**Protein content of differentiated human Caco-2 intestinal cells in control medium (rows 1–372 of 2605)**

Caco-2 is a human colon adenocarcinoma line that, after several weeks at confluence on inserts, differentiates into polarised enterocyte-like cells and is widely used as a model of the intestinal barrier. These cells served as the untreated reference in a study of how culture supernatants of Bacillus thuringiensis biopesticide strains, which can carry diarrhoeal enterotoxins, affect the gut epithelium. They were kept for 24 hours in serum-free medium containing the same amount of bacterial growth broth (brain heart infusion) as treated wells, but no bacterial products, and then lysed for proteomics.

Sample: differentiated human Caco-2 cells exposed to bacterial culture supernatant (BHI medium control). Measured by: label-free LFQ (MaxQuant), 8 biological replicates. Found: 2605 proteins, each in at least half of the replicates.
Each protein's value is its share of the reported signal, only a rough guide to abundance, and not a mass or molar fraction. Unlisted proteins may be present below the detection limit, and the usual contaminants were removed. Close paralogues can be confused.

Actin, cytoplasmic 1 (ACTB) [P60709]: 23000 ppm; Glutathione S-transferase P (GSTP1) [P09211]: 22000 ppm; Glyceraldehyde-3-phosphate dehydrogenase (GAPDH) [P04406]: 20000 ppm; L-lactate dehydrogenase A chain (LDHA) [P00338]: 16000 ppm; Elongation factor 1-alpha 1 (EEF1A1/EEF1A1P5) [P68104]: 15000 ppm; Creatine kinase B-type (CKB) [P12277]: 14000 ppm; Galectin-3 (LGALS3) [P17931]: 14000 ppm; Peptidyl-prolyl cis-trans isomerase A (PPIA) [P62937]: 13000 ppm; Macrophage migration inhibitory factor (MIF) [P14174]: 12000 ppm; Triosephosphate isomerase (TPI1) [P60174]: 12000 ppm; Glutathione S-transferase A2 (GSTA2) [P09210]: 12000 ppm; Tubulin beta-4B chain (TUBB4B) [P68371]: 9500 ppm.
Alpha-enolase (ENO1) [P06733]: 9300 ppm; Peroxiredoxin-1 (PRDX1) [Q06830]: 8700 ppm; Non-selective voltage-gated ion channel VDAC1 (VDAC1) [P21796]: 8300 ppm; Glutamate dehydrogenase 1, mitochondrial (GLUD1/GLUD2) [P00367]: 7900 ppm; 10 kDa heat shock protein, mitochondrial (HSPE1) [P61604]: 7500 ppm; Isocitrate dehydrogenase [NADP] cytoplasmic (IDH1) [O75874]: 7100 ppm; Phosphoglycerate kinase 1 (PGK1) [P00558]: 6400 ppm; L-lactate dehydrogenase B chain (LDHB) [P07195]: 6400 ppm; Annexin A2 (ANXA2/ANXA2P2) [P07355]: 6100 ppm; Fructose-bisphosphate aldolase A (ALDOA) [P04075]: 5800 ppm; Fatty acid-binding protein, liver (FABP1) [P07148]: 5800 ppm; Peroxiredoxin-6 (PRDX6) [P30041]: 5600 ppm.
14-3-3 protein epsilon (YWHAE) [P62258]: 5400 ppm; 60 kDa heat shock protein, mitochondrial (HSPD1) [P10809]: 5300 ppm; Tubulin alpha-1B chain (TUBA1B) [P68363]: 5200 ppm; Anterior gradient protein 2 homolog (AGR2) [O95994]: 4400 ppm; ATP synthase F(1) complex subunit alpha, mitochondrial (ATP5F1A) [P25705]: 4200 ppm; Aldehyde dehydrogenase 1A1 (ALDH1A1) [P00352]: 4000 ppm; Phosphoglycerate mutase 1 (PGAM1) [P18669]: 3900 ppm; Malate dehydrogenase, mitochondrial (MDH2) [P40926]: 3900 ppm; Annexin A4 (ANXA4) [P09525]: 3700 ppm; Aldo-keto reductase family 1 member C1 (AKR1C1) [Q04828]: 3700 ppm; ATP synthase F(1) complex subunit beta, mitochondrial (ATP5F1B) [P06576]: 3600 ppm; Glucose-6-phosphate isomerase (GPI) [P06744]: 3600 ppm.
Thioredoxin (TXN) [P10599]: 3500 ppm; ADP/ATP translocase 2 (SLC25A5) [P05141]: 3500 ppm; Cofilin-1 (CFL1) [P23528]: 3500 ppm; Protein S100-A10 (S100A10) [P60903]: 3400 ppm; GTP-binding nuclear protein Ran (RAN) [P62826]: 3300 ppm; Calmodulin-3 (CALM3/CALM2/CALM1) [P0DP25]: 3300 ppm; Heat shock cognate 71 kDa protein (HSPA8) [P11142]: 3100 ppm; Endoplasmin (HSP90B1) [P14625]: 3000 ppm; Keratin, type II cytoskeletal 8 (KRT8) [P05787]: 2900 ppm; Endoplasmic reticulum chaperone BiP (HSPA5) [P11021]: 2900 ppm; Prohibitin 1 (PHB1) [P35232]: 2900 ppm; Non-selective voltage-gated ion channel VDAC2 (VDAC2) [P45880]: 2800 ppm.
Pyruvate kinase PKM (PKM) [P14618]: 2700 ppm; Heat shock protein HSP 90-beta (HSP90AB1) [P08238]: 2700 ppm; Calnexin (CANX) [P27824]: 2600 ppm; Cystatin-B (CSTB) [P04080]: 2600 ppm; Fructose-bisphosphate aldolase C (ALDOC) [P09972]: 2600 ppm; Serpin H1 (SERPINH1) [P50454]: 2500 ppm; Tubulin beta chain (TUBB) [P07437]: 2500 ppm; Protein NDRG1 (NDRG1) [Q92597]: 2400 ppm; Profilin-1 (PFN1) [P07737]: 2400 ppm; Chloride intracellular channel protein 1 (CLIC1) [O00299]: 2400 ppm; Elongation factor 2 (EEF2) [P13639]: 2400 ppm; Ornithine aminotransferase, mitochondrial (OAT) [P04181]: 2300 ppm.
Solute carrier family 25 member 3 (SLC25A3) [Q00325]: 2300 ppm; Keratin, type I cytoskeletal 18 (KRT18) [P05783]: 2200 ppm; Protein disulfide-isomerase (P4HB) [P07237]: 2200 ppm; Superoxide dismutase [Cu-Zn] (SOD1) [P00441]: 2200 ppm; Sodium/potassium-transporting ATPase subunit alpha-1 (ATP1A1) [P05023]: 2100 ppm; Protein disulfide-isomerase A3 (PDIA3) [P30101]: 2100 ppm; Nucleoside diphosphate kinase B (NME2/NME2P1) [P22392]: 2100 ppm; High mobility group protein B1 (HMGB1) [P09429]: 2100 ppm; Annexin A5 (ANXA5) [P08758]: 2100 ppm; Cadherin-17 (CDH17) [Q12864]: 2100 ppm; Electron transfer flavoprotein subunit alpha, mitochondrial (ETFA) [P13804]: 2100 ppm; Trifunctional enzyme subunit beta, mitochondrial (HADHB) [P55084]: 2000 ppm.
Alpha-actinin-4 (ACTN4) [O43707]: 2000 ppm; Phosphatidylethanolamine-binding protein 1 (PEBP1) [P30086]: 1900 ppm; Prohibitin-2 (PHB2) [Q99623]: 1900 ppm; Heterogeneous nuclear ribonucleoprotein U (HNRNPU) [Q00839]: 1800 ppm; Stress-70 protein, mitochondrial (HSPA9) [P38646]: 1800 ppm; Adenosine 5'-monophosphoramidase HINT1 (HINT1) [P49773]: 1700 ppm; Elongation factor 1-gamma (EEF1G) [P26641]: 1700 ppm; Gamma-enolase (ENO2) [P09104]: 1700 ppm; Transketolase (TKT) [P29401]: 1700 ppm; Heat shock protein HSP 90-alpha (HSP90AA1) [P07900]: 1600 ppm; Superoxide dismutase [Mn], mitochondrial (SOD2) [P04179]: 1600 ppm; Thioredoxin-dependent peroxide reductase, mitochondrial (PRDX3) [P30048]: 1600 ppm.
Calreticulin (CALR) [P27797]: 1600 ppm; Protein SET (SET) [Q01105]: 1600 ppm; Trifunctional enzyme subunit alpha, mitochondrial (HADHA) [P40939]: 1600 ppm; Dipeptidyl peptidase 4 (DPP4) [P27487]: 1600 ppm; Adenylate kinase 4, mitochondrial (AK4) [P27144]: 1500 ppm; Protein S100-A11 (S100A11) [P31949]: 1500 ppm; Villin-1 (VIL1) [P09327]: 1500 ppm; Enoyl-CoA hydratase, mitochondrial (ECHS1) [P30084]: 1500 ppm; Nicotinate-nucleotide pyrophosphorylase [carboxylating] (QPRT) [Q15274]: 1500 ppm; Heat shock 70 kDa protein 1B (HSPA1B/HSPA1A) [P0DMV9]: 1500 ppm; Peroxisomal multifunctional enzyme type 2 (HSD17B4) [P51659]: 1500 ppm; Heterogeneous nuclear ribonucleoprotein K (HNRNPK) [P61978]: 1500 ppm.
Glutathione S-transferase omega-1 (GSTO1) [P78417]: 1500 ppm; Delta-1-pyrroline-5-carboxylate synthase (ALDH18A1) [P54886]: 1500 ppm; Lactoylglutathione lyase (GLO1) [Q04760]: 1500 ppm; Neutral alpha-glucosidase AB (GANAB) [Q14697]: 1500 ppm; Protein disulfide-isomerase A6 (PDIA6) [Q15084]: 1400 ppm; Ezrin (EZR) [P15311]: 1400 ppm; Aspartate aminotransferase, mitochondrial (GOT2) [P00505]: 1400 ppm; Acetyl-CoA acetyltransferase, cytosolic (ACAT2) [Q9BWD1]: 1400 ppm; Eukaryotic initiation factor 4A-II (EIF4A2) [Q14240]: 1400 ppm; 7-dehydrocholesterol reductase (DHCR7) [Q9UBM7]: 1400 ppm; Keratin, type I cytoskeletal 19 (KRT19) [P08727]: 1400 ppm; Putative heat shock protein HSP 90-beta 2 (HSP90AB2P) [Q58FF8]: 1400 ppm.
Cytochrome c (CYCS) [P99999]: 1400 ppm; Large ribosomal subunit protein eL21 (RPL21) [P46778]: 1400 ppm; Tubulin beta-8 chain (TUBB8) [Q3ZCM7]: 1400 ppm; Adenosylhomocysteinase (AHCY) [P23526]: 1400 ppm; D-dopachrome decarboxylase (DDT/DDTL) [P30046]: 1400 ppm; Poly(rC)-binding protein 1 (PCBP1) [Q15365]: 1400 ppm; 14-3-3 protein theta (YWHAQ) [P27348]: 1300 ppm; Malate dehydrogenase, cytoplasmic (MDH1) [P40925]: 1300 ppm; Peroxiredoxin-2 (PRDX2) [P32119]: 1300 ppm; ADP-ribosylation factor 4 (ARF4) [P18085]: 1300 ppm; Electron transfer flavoprotein subunit beta (ETFB) [P38117]: 1300 ppm; Sushi domain-containing protein 2 (SUSD2) [Q9UGT4]: 1300 ppm.
Carbonyl reductase [NADPH] 1 (CBR1) [P16152]: 1300 ppm; Protein NipSnap homolog 1 (NIPSNAP1) [Q9BPW8]: 1300 ppm; Hepatoma-derived growth factor (HDGF) [P51858]: 1300 ppm; Hydroxyacyl-coenzyme A dehydrogenase, mitochondrial (HADH) [Q16836]: 1300 ppm; Myosin light polypeptide 6 (MYL6) [P60660]: 1200 ppm; Aminoacylase-1 (ACY1) [Q03154]: 1200 ppm; Peroxiredoxin-5, mitochondrial (PRDX5) [P30044]: 1200 ppm; Rab GDP dissociation inhibitor beta (GDI2) [P50395]: 1200 ppm; Polypyrimidine tract-binding protein 1 (PTBP1) [P26599]: 1200 ppm; Nucleophosmin (NPM1) [P06748]: 1200 ppm; Myosin-9 (MYH9) [P35579]: 1200 ppm; Solute carrier family 2, facilitated glucose transporter member 1 (SLC2A1) [P11166]: 1200 ppm.
UMP-CMP kinase (CMPK1) [P30085]: 1200 ppm; Hydroxymethylglutaryl-CoA synthase, mitochondrial (HMGCS2) [P54868]: 1200 ppm; Transaldolase (TALDO1) [P37837]: 1200 ppm; Purine nucleoside phosphorylase (PNP) [P00491]: 1200 ppm; Rho-related GTP-binding protein RhoC (RHOC) [P08134]: 1200 ppm; 14-3-3 protein zeta/delta (YWHAZ) [P63104]: 1200 ppm; Small ribosomal subunit protein uS2 (RPSA) [P08865]: 1200 ppm; ATP synthase peripheral stalk subunit OSCP, mitochondrial (ATP5PO) [P48047]: 1200 ppm; Alpha-aminoadipic semialdehyde dehydrogenase (ALDH7A1) [P49419]: 1200 ppm; Dolichyl-diphosphooligosaccharide--protein glycosyltransferase subunit 1 (RPN1) [P04843]: 1100 ppm; Succinate--CoA ligase [ADP/GDP-forming] subunit alpha, mitochondrial (SUCLG1) [P53597]: 1100 ppm; Retinol-binding protein 2 (RBP2) [P50120]: 1100 ppm.
ADP/ATP translocase 3 (SLC25A6) [P12236]: 1100 ppm; Elongation factor Tu, mitochondrial (TUFM) [P49411]: 1100 ppm; Small ribosomal subunit protein uS19 (RPS15) [P62841]: 1100 ppm; Adenylate kinase 2, mitochondrial (AK2) [P54819]: 1100 ppm; Dihydrolipoyl dehydrogenase, mitochondrial (DLD) [P09622]: 1100 ppm; Dynein light chain 1, cytoplasmic (DYNLL1) [P63167]: 1100 ppm; Platelet-activating factor acetylhydrolase IB subunit alpha2 (PAFAH1B2) [P68402]: 1100 ppm; Parkinson disease protein 7 (PARK7) [Q99497]: 1100 ppm; Peptidyl-prolyl cis-trans isomerase B (PPIB) [P23284]: 1100 ppm; Spectrin beta chain, non-erythrocytic 1 (SPTBN1) [Q01082]: 1100 ppm; Prostaglandin reductase 1 (PTGR1) [Q14914]: 1100 ppm; Tubulin alpha-1C chain (TUBA1C) [Q9BQE3]: 1000 ppm.
Galectin-2 (LGALS2) [P05162]: 1000 ppm; ADP-ribosylation factor 1 (ARF1) [P84077]: 1000 ppm; Leukocyte elastase inhibitor (SERPINB1) [P30740]: 1000 ppm; Inorganic pyrophosphatase (PPA1) [Q15181]: 1000 ppm; Sodium/potassium-transporting ATPase subunit beta-1 (ATP1B1) [P05026]: 990 ppm; Filamin-B (FLNB) [O75369]: 990 ppm; Small COPII coat GTPase SAR1B (SAR1B) [Q9Y6B6]: 980 ppm; Succinate--CoA ligase [GDP-forming] subunit beta, mitochondrial (SUCLG2) [Q96I99]: 970 ppm; Glutathione S-transferase A1 (GSTA1) [P08263]: 970 ppm; Solute carrier family 2, facilitated glucose transporter member 3 (SLC2A3) [P11169]: 960 ppm; Ras-related protein Rap-1b (RAP1B/RAP1BL) [P61224]: 960 ppm; Amino acid transporter heavy chain SLC3A2 (SLC3A2) [P08195]: 960 ppm.
Glycogen phosphorylase, liver form (PYGL) [P06737]: 960 ppm; Large ribosomal subunit protein P1 (RPLP1) [P05386]: 940 ppm; Epithelial cell adhesion molecule (EPCAM) [P16422]: 940 ppm; D-3-phosphoglycerate dehydrogenase (PHGDH) [O43175]: 940 ppm; Citrate synthase, mitochondrial (CS) [O75390]: 940 ppm; Translationally-controlled tumor protein (TPT1) [P13693]: 940 ppm; Leucine-rich repeat-containing protein 59 (LRRC59) [Q96AG4]: 930 ppm; ATP synthase F(1) complex subunit delta, mitochondrial (ATP5F1D) [P30049]: 920 ppm; Liver carboxylesterase 1 (CES1) [P23141]: 920 ppm; Eukaryotic translation initiation factor 5A-1 (EIF5A/EIF5AL1/EIF5A2) [P63241]: 920 ppm; Proteasome activator complex subunit 1 (PSME1) [Q06323]: 910 ppm; Small ribosomal subunit protein eS4, X isoform (RPS4X) [P62701]: 910 ppm.
Tricarboxylate transport protein, mitochondrial (SLC25A1) [P53007]: 910 ppm; Small ribosomal subunit protein RACK1 (RACK1) [P63244]: 900 ppm; Glutathione S-transferase 3, mitochondrial (MGST3) [O14880]: 900 ppm; Large ribosomal subunit protein eL27 (RPL27) [P61353]: 900 ppm; ERO1-like protein alpha (ERO1A) [Q96HE7]: 900 ppm; Acetyl-CoA acetyltransferase, mitochondrial (ACAT1) [P24752]: 890 ppm; Sterol carrier protein 2 (SCP2) [P22307]: 890 ppm; Acyl-CoA-binding protein (DBI) [P07108]: 890 ppm; Neuroblast differentiation-associated protein AHNAK (AHNAK) [Q09666]: 890 ppm; Spectrin alpha chain, non-erythrocytic 1 (SPTAN1) [Q13813]: 890 ppm; ATP synthase F(1) complex subunit gamma, mitochondrial (ATP5F1C) [P36542]: 890 ppm; Plastin-3 (PLS3) [P13797]: 890 ppm.
Prenylcysteine oxidase 1 (PCYOX1) [Q9UHG3]: 880 ppm; Flavin reductase (NADPH) (BLVRB) [P30043]: 870 ppm; Sideroflexin-3 (SFXN3) [Q9BWM7]: 870 ppm; Reticulon-4 (RTN4) [Q9NQC3]: 870 ppm; Histone H2A type 1-J (H2AC14/H2AC12/H2AJ/…) [Q99878]: 870 ppm; Transitional endoplasmic reticulum ATPase (VCP) [P55072]: 870 ppm; Proteasome subunit beta type-2 (PSMB2) [P49721]: 870 ppm; Large ribosomal subunit protein P2 (RPLP2) [P05387]: 860 ppm; Galactose mutarotase (GALM) [Q96C23]: 860 ppm; Small ribosomal subunit protein uS13 (RPS18) [P62269]: 860 ppm; Small ribosomal subunit protein eS10 (RPS10) [P46783]: 860 ppm; Large ribosomal subunit protein eL6 (RPL6) [Q02878]: 860 ppm.
Heterogeneous nuclear ribonucleoprotein D0 (HNRNPD) [Q14103]: 850 ppm; Farnesyl pyrophosphate synthase (FDPS) [P14324]: 850 ppm; Glutamine--fructose-6-phosphate aminotransferase [isomerizing] 1 (GFPT1) [Q06210]: 850 ppm; Insulin-like growth factor 2 mRNA-binding protein 1 (IGF2BP1) [Q9NZI8]: 840 ppm; Methylmalonate-semialdehyde/malonate-semialdehyde dehydrogenase [acylating], mitochondrial (ALDH6A1) [Q02252]: 840 ppm; 14-3-3 protein gamma (YWHAG) [P61981]: 840 ppm; GRB10-interacting GYF protein 2 (GIGYF2) [Q6Y7W6]: 840 ppm; Large ribosomal subunit protein uL22 (RPL17) [P18621]: 830 ppm; Copine-1 (CPNE1) [Q99829]: 830 ppm; Proteasome subunit alpha type-1 (PSMA1) [P25786]: 830 ppm; Small ribosomal subunit protein uS3 (RPS3) [P23396]: 820 ppm; Small ribosomal subunit protein eS1 (RPS3A) [P61247]: 820 ppm.
Large ribosomal subunit protein uL6 (RPL9) [P32969]: 820 ppm; T-complex protein 1 subunit theta (CCT8) [P50990]: 820 ppm; Elongation factor 1-beta (EEF1B2) [P24534]: 810 ppm; Mitochondrial carrier homolog 2 (MTCH2) [Q9Y6C9]: 810 ppm; Ubiquitin-ribosomal protein eS31 fusion protein (RPS27A/UBA52/UBB/…) [P62979]: 810 ppm; Sodium/potassium-transporting ATPase subunit beta-3 (ATP1B3) [P54709]: 810 ppm; X-ray repair cross-complementing protein 5 (XRCC5) [P13010]: 810 ppm; 3-hydroxyisobutyrate dehydrogenase, mitochondrial (HIBADH) [P31937]: 800 ppm; S-phase kinase-associated protein 1 (SKP1) [P63208]: 800 ppm; Large ribosomal subunit protein uL30 (RPL7) [P18124]: 790 ppm; UDP-glucose 6-dehydrogenase (UGDH) [O60701]: 790 ppm; ATP-citrate synthase (ACLY) [P53396]: 790 ppm.
Medium-chain acyl-CoA ligase ACSF2, mitochondrial (ACSF2) [Q96CM8]: 790 ppm; Aldo-keto reductase family 1 member C3 (AKR1C3) [P42330]: 780 ppm; Fatty acid synthase (FASN) [P49327]: 770 ppm; Large ribosomal subunit protein uL4 (RPL4) [P36578]: 770 ppm; Exportin-2 (CSE1L) [P55060]: 770 ppm; Ras-related protein Rab-7a (RAB7A) [P51149]: 760 ppm; Alcohol dehydrogenase class-3 (ADH5) [P11766]: 760 ppm; Transgelin-2 (TAGLN2) [P37802]: 760 ppm; Myosin regulatory light chain 12B (MYL12B/MYL12A/MYL9) [O14950]: 760 ppm; Nucleolin (NCL) [P19338]: 760 ppm; START domain-containing protein 10 (STARD10) [Q9Y365]: 750 ppm; Glucosidase 2 subunit beta (PRKCSH) [P14314]: 750 ppm.
Proteasome activator complex subunit 2 (PSME2) [Q9UL46]: 750 ppm; ADP-ribosylation factor 3 (ARF3) [P61204]: 750 ppm; Heterogeneous nuclear ribonucleoprotein A1 (HNRNPA1/HNRNPA1L2) [P09651]: 750 ppm; NADH-cytochrome b5 reductase 3 (CYB5R3) [P00387]: 740 ppm; Ras-related protein Rab-1A (RAB1A) [P62820]: 740 ppm; Succinate dehydrogenase [ubiquinone] flavoprotein subunit, mitochondrial (SDHA) [P31040]: 730 ppm; Small ribosomal subunit protein uS9 (RPS16) [P62249]: 730 ppm; Elongation factor 1-delta (EEF1D) [P29692]: 730 ppm; Phenazine biosynthesis-like domain-containing protein (PBLD) [P30039]: 730 ppm; Adenine phosphoribosyltransferase (APRT) [P07741]: 730 ppm; T-complex protein 1 subunit delta (CCT4) [P50991]: 730 ppm; ATP synthase F(0) complex subunit f, mitochondrial (ATP5MF) [P56134]: 730 ppm.
Fumarate hydratase, mitochondrial (FH) [P07954]: 730 ppm; Dolichyl-diphosphooligosaccharide--protein glycosyltransferase subunit 2 (RPN2) [P04844]: 730 ppm; Serine-threonine kinase receptor-associated protein (STRAP) [Q9Y3F4]: 720 ppm; T-complex protein 1 subunit gamma (CCT3) [P49368]: 720 ppm; Aldo-keto reductase family 1 member A1 (AKR1A1) [P14550]: 720 ppm; Large ribosomal subunit protein uL10 (RPLP0) [P05388]: 720 ppm; Enoyl-CoA delta isomerase 1, mitochondrial (ECI1) [P42126]: 720 ppm; Cathepsin D (CTSD) [P07339]: 720 ppm; Microsomal triglyceride transfer protein large subunit (MTTP) [P55157]: 720 ppm; 6-phosphogluconate dehydrogenase, decarboxylating (PGD) [P52209]: 720 ppm; Reticulon-3 (RTN3) [O95197]: 720 ppm; 5-hydroxymethyl-dUMP N-hydrolase (DNPH1) [O43598]: 710 ppm.
Ubiquitin-conjugating enzyme E2 variant 1 (UBE2V1) [Q13404]: 700 ppm; F-box only protein 2 (FBXO2) [Q9UK22]: 700 ppm; X-ray repair cross-complementing protein 6 (XRCC6) [P12956]: 700 ppm; Small ribosomal subunit protein eS21 (RPS21) [P63220]: 700 ppm; Thiol S-methyltransferase TMT1B (TMT1B) [Q6UX53]: 700 ppm; PDZ and LIM domain protein 1 (PDLIM1) [O00151]: 690 ppm; UDP-glucose 4-epimerase (GALE) [Q14376]: 690 ppm; Transferrin receptor protein 1 (TFRC) [P02786]: 690 ppm; Polyadenylate-binding protein 1 (PABPC1) [P11940]: 690 ppm; Bifunctional purine biosynthesis protein ATIC (ATIC) [P31939]: 690 ppm; 3-ketoacyl-CoA thiolase, mitochondrial (ACAA2) [P42765]: 690 ppm; Small ribosomal subunit protein eS7 (RPS7) [P62081]: 680 ppm.
Glutathione S-transferase kappa 1 (GSTK1) [Q9Y2Q3]: 680 ppm; Synaptic vesicle membrane protein VAT-1 homolog (VAT1) [Q99536]: 680 ppm; Large ribosomal subunit protein eL30 (RPL30) [P62888]: 680 ppm; Large ribosomal subunit protein eL18 (RPL18) [Q07020]: 680 ppm; Large ribosomal subunit protein eL20 (RPL18A) [Q02543]: 680 ppm; Ras-related protein Rab-5C (RAB5C) [P51148]: 680 ppm; Lysosomal protective protein (CTSA) [P10619]: 680 ppm; Histone H2B type 1-L (H2BC13/H2BC14/H2BC15/…) [Q99880]: 670 ppm; Cathepsin B (CTSB) [P07858]: 670 ppm; Peptidyl-prolyl cis-trans isomerase F, mitochondrial (PPIF) [P30405]: 670 ppm; Large ribosomal subunit protein eL15 (RPL15) [P61313]: 670 ppm; Dolichyl-diphosphooligosaccharide--protein glycosyltransferase 48 kDa subunit (DDOST) [P39656]: 670 ppm.
S-formylglutathione hydrolase (ESD) [P10768]: 670 ppm; Pyridoxine-5'-phosphate oxidase (PNPO) [Q9NVS9]: 660 ppm; Protein transport protein Sec23A (SEC23A) [Q15436]: 660 ppm; Adenosine kinase (ADK) [P55263]: 660 ppm; Small ribosomal subunit protein uS7 (RPS5) [P46782]: 660 ppm; Small ribosomal subunit protein eS24 (RPS24) [P62847]: 660 ppm; Alanine--tRNA ligase, cytoplasmic (AARS1) [P49588]: 650 ppm; 14-3-3 protein beta/alpha (YWHAB) [P31946]: 650 ppm; Membrane-associated progesterone receptor component 1 (PGRMC1) [O00264]: 650 ppm; Small ribosomal subunit protein uS10 (RPS20) [P60866]: 650 ppm; Large ribosomal subunit protein uL16 (RPL10) [P27635]: 640 ppm; Small ribosomal subunit protein uS12 (RPS23) [P62266]: 640 ppm.
Eukaryotic translation initiation factor 4H (EIF4H) [Q15056]: 640 ppm; Protein S100-A6 (S100A6) [P06703]: 640 ppm; PAT complex subunit CCDC47 (CCDC47) [Q96A33]: 640 ppm; Pyridoxal kinase (PDXK) [O00764]: 640 ppm; Tripeptidyl-peptidase 1 (TPP1) [O14773]: 640 ppm; Proliferation-associated protein 2G4 (PA2G4) [Q9UQ80]: 640 ppm; Ubiquitin-conjugating enzyme E2 D2 (UBE2D2/UBE2D3) [P62837]: 640 ppm; T-complex protein 1 subunit beta (CCT2) [P78371]: 640 ppm; Adenylyl cyclase-associated protein 1 (CAP1) [Q01518]: 640 ppm; Proteasome subunit beta type-5 (PSMB5) [P28074]: 630 ppm; Coatomer subunit gamma-1 (COPG1) [Q9Y678]: 630 ppm; Large ribosomal subunit protein eL14 (RPL14) [P50914]: 630 ppm.
Aldehyde dehydrogenase, mitochondrial (ALDH2) [P05091]: 630 ppm; Surfeit locus protein 4 (SURF4) [O15260]: 630 ppm; ADP-sugar pyrophosphatase (NUDT5) [Q9UKK9]: 630 ppm; Annexin A3 (ANXA3) [P12429]: 630 ppm; Zinc transporter SLC39A7 (SLC39A7) [Q92504]: 620 ppm; Ras-related protein Rab-6A (RAB6A/RAB6B) [P20340]: 620 ppm; Stress-induced-phosphoprotein 1 (STIP1) [P31948]: 620 ppm; Bifunctional phosphoribosylaminoimidazole carboxylase/phosphoribosylaminoimidazole succinocarboxamide synthetase (PAICS) [P22234]: 620 ppm; Sulfotransferase 1A4 (SULT1A4/SULT1A3) [P0DMN0]: 620 ppm; Serine hydrolase RBBP9 (RBBP9) [O75884]: 620 ppm, found in 7 of 8; Phosphoenolpyruvate carboxykinase [GTP], mitochondrial (PCK2) [Q16822]: 620 ppm; Heat shock 70 kDa protein 4 (HSPA4) [P34932]: 620 ppm.
Proteasome subunit alpha type-7 (PSMA7) [O14818]: 620 ppm; ATP synthase F(0) complex subunit g, mitochondrial (ATP5MG) [O75964]: 620 ppm; Small ribosomal subunit protein uS5 (RPS2) [P15880]: 610 ppm; Ubiquitin-like modifier-activating enzyme 1 (UBA1) [P22314]: 610 ppm; Heterogeneous nuclear ribonucleoproteins A2/B1 (HNRNPA2B1) [P22626]: 610 ppm; Hexokinase HKDC1 (HKDC1) [Q2TB90]: 610 ppm; Glutamine amidotransferase-like class 1 domain-containing protein 3, mitochondrial (GATD3) [P0DPI2]: 610 ppm; Large ribosomal subunit protein eL22 (RPL22) [P35268]: 610 ppm; Large ribosomal subunit protein eL19 (RPL19) [P84098]: 610 ppm; N(G),N(G)-dimethylarginine dimethylaminohydrolase 1 (DDAH1) [O94760]: 600 ppm; Clathrin heavy chain 1 (CLTC) [Q00610]: 600 ppm; Serpin B6 (SERPINB6) [P35237]: 600 ppm.
Acidic leucine-rich nuclear phosphoprotein 32 family member B (ANP32B) [Q92688]: 600 ppm; Large ribosomal subunit protein uL1 (RPL10A) [P62906]: 600 ppm; Small ribosomal subunit protein eS8 (RPS8) [P62241]: 600 ppm; Gelsolin (GSN) [P06396]: 600 ppm; Serine/arginine-rich splicing factor 3 (SRSF3) [P84103]: 600 ppm; Small ribosomal subunit protein uS15 (RPS13) [P62277]: 600 ppm; Dihydrolipoyllysine-residue succinyltransferase component of 2-oxoglutarate dehydrogenase complex, mitochondrial (DLST) [P36957]: 590 ppm; Phosphoacetylglucosamine mutase (PGM3) [O95394]: 590 ppm; Cytochrome b5 type B (CYB5B) [O43169]: 590 ppm; B-cell receptor-associated protein 31 (BCAP31) [P51572]: 590 ppm; Proteasome subunit alpha type-6 (PSMA6) [P60900]: 590 ppm; Tropomyosin alpha-3 chain (TPM3) [P06753]: 580 ppm.
Large ribosomal subunit protein eL8 (RPL7A) [P62424]: 580 ppm; Transcription intermediary factor 1-beta (TRIM28) [Q13263]: 580 ppm; Dehydrogenase/reductase SDR family member 11 (DHRS11) [Q6UWP2]: 580 ppm; Dehydrogenase/reductase SDR family member 6 (BDH2) [Q9BUT1]: 580 ppm; Heat shock 70 kDa protein 6 (HSPA6) [P17066]: 580 ppm, found in 7 of 8; Hsc70-interacting protein (ST13/ST13P5/ST13P4) [P50502]: 580 ppm; Serum paraoxonase/arylesterase 2 (PON2) [Q15165]: 570 ppm; Aspartate aminotransferase, cytoplasmic (GOT1) [P17174]: 570 ppm; Annexin A7 (ANXA7) [P20073]: 570 ppm; Small ribosomal subunit protein uS4 (RPS9) [P46781]: 570 ppm; Large ribosomal subunit protein uL18 (RPL5) [P46777]: 560 ppm; Medium-chain specific acyl-CoA dehydrogenase, mitochondrial (ACADM) [P11310]: 560 ppm.
Histone H4 (H4C1) [P62805]: 560 ppm; Large ribosomal subunit protein uL5 (RPL11) [P62913]: 560 ppm; Destrin (DSTN) [P60981]: 560 ppm; Grancalcin (GCA) [P28676]: 560 ppm; Dihydropyrimidinase-related protein 2 (DPYSL2) [Q16555]: 560 ppm; Ubiquitin carboxyl-terminal hydrolase 14 (USP14) [P54578]: 560 ppm; Protein disulfide-isomerase A4 (PDIA4) [P13667]: 560 ppm; Aldo-keto reductase family 1 member C2 (AKR1C2) [P52895]: 560 ppm; Tumor protein D54 (TPD52L2) [O43399]: 550 ppm; T-complex protein 1 subunit eta (CCT7) [Q99832]: 550 ppm; Junction plakoglobin (JUP) [P14923]: 550 ppm; Large ribosomal subunit protein uL2 (RPL8) [P62917]: 550 ppm.

Glycolytic enzymes, actin, tubulin, chaperones and detoxifying enzymes such as glutathione S-transferases P and A2, AKR1C1 and ALDH1A1 rank high. Enterocyte and intestinal epithelial features appear in liver-type fatty acid-binding protein (FABP1), the mucus-related AGR2 and keratin 8. Values are each protein's share of the summed label-free intensity in the sample, not absolute amounts.